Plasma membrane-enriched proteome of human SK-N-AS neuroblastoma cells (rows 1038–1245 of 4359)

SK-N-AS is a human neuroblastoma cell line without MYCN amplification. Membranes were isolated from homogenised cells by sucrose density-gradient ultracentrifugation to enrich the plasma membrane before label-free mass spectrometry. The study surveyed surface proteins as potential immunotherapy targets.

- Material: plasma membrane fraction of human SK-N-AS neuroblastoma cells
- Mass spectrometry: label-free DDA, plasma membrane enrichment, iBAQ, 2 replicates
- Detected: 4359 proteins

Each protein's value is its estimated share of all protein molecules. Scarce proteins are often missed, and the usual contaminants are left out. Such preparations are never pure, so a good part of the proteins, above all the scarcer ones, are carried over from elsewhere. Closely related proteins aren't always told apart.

- AUP1 – Lipid droplet-regulating VLDL assembly factor AUP1: 120 ppm
- FKBP2 – Peptidyl-prolyl cis-trans isomerase FKBP2: 120 ppm
- CDC37 – Hsp90 co-chaperone Cdc37: 120 ppm
- GLG1 – Golgi apparatus protein 1: 120 ppm
- TSPAN14 – Tetraspanin-14: 120 ppm
- PDE3A – cGMP-inhibited 3',5'-cyclic phosphodiesterase 3A: 120 ppm, found in 1 of 2
- ITGA4 – Integrin alpha-4: 120 ppm
- TIMM17A – Mitochondrial import inner membrane translocase subunit Tim17-A: 120 ppm
- FSCN1 – Fascin: 120 ppm
- PRPF19 – Pre-mRNA-processing factor 19: 120 ppm
- GOLT1B – Vesicle transport protein GOT1B: 120 ppm
- APP – Amyloid-beta precursor protein: 120 ppm
- ALG5 – Dolichyl-phosphate beta-glucosyltransferase: 120 ppm
- GOT2 – Aspartate aminotransferase, mitochondrial: 120 ppm
- MRPS23 – Small ribosomal subunit protein mS23: 120 ppm
- ECHS1 – Enoyl-CoA hydratase, mitochondrial: 120 ppm
- CHMP4B – Charged multivesicular body protein 4b: 120 ppm
- PSMB1 – Proteasome subunit beta type-1: 120 ppm
- ANP32E – Acidic leucine-rich nuclear phosphoprotein 32 family member E: 120 ppm
- PIGT – GPI-anchor transamidase component PIGT: 120 ppm
- TMEM222 – Transmembrane protein 222: 120 ppm
- LIN7A – Protein lin-7 homolog A: 120 ppm
- STXBP1 – Syntaxin-binding protein 1: 110 ppm
- MRPL24 – Large ribosomal subunit protein uL24m: 110 ppm
- PFN2 – Profilin-2: 110 ppm
- SLC9A1 – Sodium/hydrogen exchanger 1: 110 ppm
- S100A4 – Protein S100-A4: 110 ppm
- ELAVL1 – ELAV-like protein 1: 110 ppm
- PLD1 – Phospholipase D1: 110 ppm
- RPS26/RPS26P11 – Small ribosomal subunit protein eS26: 110 ppm
- RPS15 – Small ribosomal subunit protein uS19: 110 ppm
- PSMD7 – 26S proteasome non-ATPase regulatory subunit 7: 110 ppm
- SPRYD7 – SPRY domain-containing protein 7: 110 ppm
- MFSD1 – Lysosomal dipeptide transporter MFSD1: 110 ppm
- RHBDD2 – Rhomboid domain-containing protein 2: 110 ppm
- NRAS – GTPase NRas: 110 ppm
- P4HA2 – Prolyl 4-hydroxylase subunit alpha-2: 110 ppm
- ERGIC2 – Endoplasmic reticulum-Golgi intermediate compartment protein 2: 110 ppm
- MRPL23 – Large ribosomal subunit protein uL23m: 110 ppm
- GADD45GIP1 – Large ribosomal subunit protein mL64: 110 ppm
- U2AF2 – Splicing factor U2AF 65 kDa subunit: 110 ppm
- ALG1 – Chitobiosyldiphosphodolichol beta-mannosyltransferase: 110 ppm
- YBX1 – Y-box-binding protein 1: 110 ppm
- ST6GALNAC3 – Alpha-N-acetylgalactosaminide alpha-2,6-sialyltransferase 3: 110 ppm
- NES – Nestin: 110 ppm
- GNS – N-acetylglucosamine-6-sulfatase: 110 ppm
- LPCAT1 – Lysophosphatidylcholine acyltransferase 1: 110 ppm
- TBRG4 – FAST kinase domain-containing protein 4: 110 ppm
- TMEM65 – Transmembrane protein 65: 110 ppm
- CSNK2A1/CSNK2A3 – Casein kinase II subunit alpha: 110 ppm
- G6PC3 – Glucose-6-phosphatase 3: 110 ppm
- KDELR1 – ER lumen protein-retaining receptor 1: 110 ppm
- IL13RA2 – Interleukin-13 receptor subunit alpha-2: 110 ppm
- SKP1 – S-phase kinase-associated protein 1: 110 ppm
- SRI – Sorcin: 110 ppm
- CD68 – Macrosialin: 110 ppm
- IQGAP2 – Ras GTPase-activating-like protein IQGAP2: 110 ppm
- ATP11A – Phospholipid-transporting ATPase IH: 110 ppm
- SRPRA – Signal recognition particle receptor subunit alpha: 110 ppm
- BOLA2 – BolA-like protein 2: 110 ppm
- COX7C – Cytochrome c oxidase subunit 7C, mitochondrial: 110 ppm, found in 1 of 2
- SLC25A40 – Mitochondrial glutathione transporter SLC25A40: 110 ppm
- CEBPZ – CCAAT/enhancer-binding protein zeta: 110 ppm
- TRAPPC12 – Trafficking protein particle complex subunit 12: 110 ppm, found in 1 of 2
- ARF5 – ADP-ribosylation factor 5: 110 ppm
- TIMM10 – Mitochondrial import inner membrane translocase subunit Tim10: 110 ppm, found in 1 of 2
- RAP2B – Ras-related protein Rap-2b: 110 ppm
- MRPL28 – Large ribosomal subunit protein bL28m: 110 ppm
- TMOD3 – Tropomodulin-3: 110 ppm
- MDH1 – Malate dehydrogenase, cytoplasmic: 110 ppm
- DDX3X – ATP-dependent RNA helicase DDX3X: 110 ppm
- G6PD – Glucose-6-phosphate 1-dehydrogenase: 100 ppm
- MRPL3 – Large ribosomal subunit protein uL3m: 100 ppm
- GLIPR2 – Golgi-associated plant pathogenesis-related protein 1: 100 ppm
- CLPTM1L – Lipid scramblase CLPTM1L: 100 ppm
- TMEM98 – Transmembrane protein 98: 100 ppm
- ETFA – Electron transfer flavoprotein subunit alpha, mitochondrial: 100 ppm
- NDUFAF3 – NADH dehydrogenase [ubiquinone] 1 alpha subcomplex assembly factor 3: 100 ppm
- JAGN1 – Protein jagunal homolog 1: 100 ppm
- PARL – Presenilin-associated rhomboid-like protein, mitochondrial: 100 ppm
- IQGAP1 – Ras GTPase-activating-like protein IQGAP1: 100 ppm
- IST1 – IST1 homolog: 100 ppm
- HMGB2 – High mobility group protein B2: 100 ppm
- MTX1 – Metaxin-1: 100 ppm
- MRPS24 – Small ribosomal subunit protein uS3m: 100 ppm
- U2AF1 – Splicing factor U2AF 35 kDa subunit: 100 ppm
- ERO1A – ERO1-like protein alpha: 100 ppm
- PSMA2 – Proteasome subunit alpha type-2: 100 ppm
- IGSF8 – Immunoglobulin superfamily member 8: 100 ppm
- CDK5RAP3 – CDK5 regulatory subunit-associated protein 3: 100 ppm
- IFI16 – Gamma-interferon-inducible protein 16: 100 ppm
- ARHGAP1 – Rho GTPase-activating protein 1: 100 ppm
- NUP62 – Nuclear pore glycoprotein p62: 100 ppm
- DDR2 – Discoidin domain-containing receptor 2: 100 ppm
- ERBIN – Erbin: 100 ppm
- S100A13 – Protein S100-A13: 100 ppm
- PEBP1 – Phosphatidylethanolamine-binding protein 1: 100 ppm
- FCGRT – IgG receptor FcRn large subunit p51: 100 ppm
- TMEM11 – Transmembrane protein 11, mitochondrial: 100 ppm
- HNRNPC – Heterogeneous nuclear ribonucleoproteins C1/C2: 100 ppm
- MRPS7 – Small ribosomal subunit protein uS7m: 100 ppm
- EIF4A3 – Eukaryotic initiation factor 4A-III: 100 ppm
- COLGALT1 – Procollagen galactosyltransferase 1: 100 ppm
- ACTB – Actin, cytoplasmic 1: 99 ppm
- SV2A – Synaptic vesicle glycoprotein 2A: 99 ppm
- MRPL38 – Large ribosomal subunit protein mL38: 99 ppm
- MRPS33 – Small ribosomal subunit protein mS33: 99 ppm
- PICALM – Phosphatidylinositol-binding clathrin assembly protein: 99 ppm
- SERINC1 – Serine incorporator 1: 99 ppm
- IGF1R – Insulin-like growth factor 1 receptor: 99 ppm
- LNPK – Endoplasmic reticulum junction formation protein lunapark: 99 ppm
- LAMB1 – Laminin subunit beta-1: 99 ppm
- HNRNPA0 – Heterogeneous nuclear ribonucleoprotein A0: 99 ppm
- YKT6 – Synaptobrevin homolog YKT6: 99 ppm
- ERG28 – Ergosterol biosynthetic protein 28 homolog: 99 ppm
- H2BC21/H2BC3/H2BC17/… – Histone H2B type 2-E: 98 ppm
- SVIP – Small VCP/p97-interacting protein: 98 ppm
- CHMP1A – Charged multivesicular body protein 1a: 98 ppm
- COX6C – Cytochrome c oxidase subunit 6C: 98 ppm
- ACSL1 – Long-chain-fatty-acid--CoA ligase 1: 98 ppm
- UBXN4 – UBX domain-containing protein 4: 98 ppm
- FAM3A – Protein FAM3A: 98 ppm
- DPY30 – Protein dpy-30 homolog: 97 ppm
- ARPC2 – Actin-related protein 2/3 complex subunit 2: 97 ppm
- STXBP2 – Syntaxin-binding protein 2: 97 ppm
- CD274 – Programmed cell death 1 ligand 1: 97 ppm
- PLS3 – Plastin-3: 97 ppm
- ANP32B – Acidic leucine-rich nuclear phosphoprotein 32 family member B: 97 ppm
- LIPA – Lysosomal acid lipase/cholesteryl ester hydrolase: 97 ppm
- RAB23 – Ras-related protein Rab-23: 97 ppm
- MRPL54 – Large ribosomal subunit protein mL54: 97 ppm
- MYBBP1A – Myb-binding protein 1A: 96 ppm
- EPRS1 – Bifunctional glutamate/proline--tRNA ligase: 96 ppm
- SMIM20 – Small integral membrane protein 20: 96 ppm, found in 1 of 2
- MRPL42 – Large ribosomal subunit protein mL42: 96 ppm
- EMC6 – ER membrane protein complex subunit 6: 96 ppm, found in 1 of 2
- TMX2 – Thioredoxin-related transmembrane protein 2: 96 ppm
- PANX1 – Pannexin-1: 96 ppm
- MRPL17 – Large ribosomal subunit protein bL17m: 96 ppm
- NUDC – Nuclear migration protein nudC: 96 ppm
- ORMDL3 – ORM1-like protein 3: 96 ppm
- CHMP1B – Charged multivesicular body protein 1b: 96 ppm
- RFTN1 – Raftlin: 95 ppm
- MAVS – Mitochondrial antiviral-signaling protein: 95 ppm
- DDX47 – Probable ATP-dependent RNA helicase DDX47: 95 ppm
- PSMB3 – Proteasome subunit beta type-3: 95 ppm
- MRPL11 – Large ribosomal subunit protein uL11m: 94 ppm
- SCFD1 – Sec1 family domain-containing protein 1: 94 ppm
- PALS2 – Protein PALS2: 94 ppm
- DLG1 – Disks large homolog 1: 94 ppm
- MRPS6 – Small ribosomal subunit protein bS6m: 94 ppm
- RETREG3 – Reticulophagy regulator 3: 94 ppm
- DIPK1A – Divergent protein kinase domain 1A: 94 ppm
- PLOD1 – Procollagen-lysine,2-oxoglutarate 5-dioxygenase 1: 94 ppm
- TMEM87A – Transmembrane protein 87A: 94 ppm
- VKORC1L1 – Vitamin K epoxide reductase complex subunit 1-like protein 1: 93 ppm
- ARPC1B – Actin-related protein 2/3 complex subunit 1B: 93 ppm
- RAB3D – Ras-related protein Rab-3D: 93 ppm
- HPCAL1 – Hippocalcin-like protein 1: 93 ppm
- NHP2 – H/ACA ribonucleoprotein complex subunit 2: 93 ppm
- MCOLN1 – Mucolipin-1: 93 ppm
- FTSJ3 – pre-rRNA 2'-O-ribose RNA methyltransferase FTSJ3: 93 ppm
- UBE2L3/UBE2L5 – Ubiquitin-conjugating enzyme E2 L3: 92 ppm
- TIMM17B – Mitochondrial import inner membrane translocase subunit Tim17-B: 92 ppm
- EFTUD2 – 116 kDa U5 small nuclear ribonucleoprotein component: 92 ppm
- MRPS14 – Small ribosomal subunit protein uS14m: 92 ppm
- GPI – Glucose-6-phosphate isomerase: 92 ppm
- EMILIN1 – EMILIN-1: 92 ppm
- SLC4A7 – Sodium bicarbonate cotransporter 3: 92 ppm
- TCP1 – T-complex protein 1 subunit alpha: 92 ppm
- CRIP2 – Cysteine-rich protein 2: 92 ppm
- ABCC3 – ATP-binding cassette sub-family C member 3: 92 ppm
- UFL1 – E3 UFM1-protein ligase 1: 92 ppm
- VTI1B – Vesicle transport through interaction with t-SNAREs homolog 1B: 92 ppm
- ASAH1 – Acid ceramidase: 91 ppm
- MUC19 – Mucin-19: 91 ppm
- SRSF2 – Serine/arginine-rich splicing factor 2: 91 ppm
- RPL37A – Large ribosomal subunit protein eL43: 91 ppm
- EBNA1BP2 – Probable rRNA-processing protein EBP2: 91 ppm
- CSNK1G3 – Casein kinase I isoform gamma-3: 91 ppm
- LONP1 – Lon protease homolog, mitochondrial: 91 ppm
- ARMCX3 – Armadillo repeat-containing X-linked protein 3: 91 ppm
- EIF1 – Eukaryotic translation initiation factor 1: 91 ppm
- PSEN2 – Presenilin-2: 90 ppm
- SEL1L – Protein sel-1 homolog 1: 89 ppm
- IPO9 – Importin-9: 89 ppm
- CCDC51 – Mitochondrial potassium channel: 88 ppm
- ORMDL1 – ORM1-like protein 1: 88 ppm
- MFF – Mitochondrial fission factor: 88 ppm
- SEPTIN9 – Septin-9: 88 ppm
- NENF – Neudesin: 88 ppm
- PDCD6IP – Programmed cell death 6-interacting protein: 88 ppm
- CMTM3 – CKLF-like MARVEL transmembrane domain-containing protein 3: 87 ppm, found in 1 of 2
- SLC35E1 – Solute carrier family 35 member E1: 87 ppm
- CSRP1 – Cysteine and glycine-rich protein 1: 87 ppm
- SLC2A3/SLC2A14 – Solute carrier family 2, facilitated glucose transporter member 3: 87 ppm
- EIF3I – Eukaryotic translation initiation factor 3 subunit I: 87 ppm
- PUM3 – Pumilio homolog 3: 87 ppm
- TMPO – Lamina-associated polypeptide 2, isoform alpha: 87 ppm
- NPR1 – Atrial natriuretic peptide receptor 1: 87 ppm
- NSF – Vesicle-fusing ATPase: 87 ppm
- RAB29 – Ras-related protein Rab-7L1: 86 ppm
- RSPRY1 – RING finger and SPRY domain-containing protein 1: 86 ppm
- RHOT1 – Mitochondrial Rho GTPase 1: 86 ppm
- MGAT2 – Alpha-1,6-mannosyl-glycoprotein 2-beta-N-acetylglucosaminyltransferase: 86 ppm
- QPCTL – Glutaminyl-peptide cyclotransferase-like protein: 86 ppm
- ABCC4 – ATP-binding cassette sub-family C member 4: 85 ppm
- SELENOF – Selenoprotein F: 85 ppm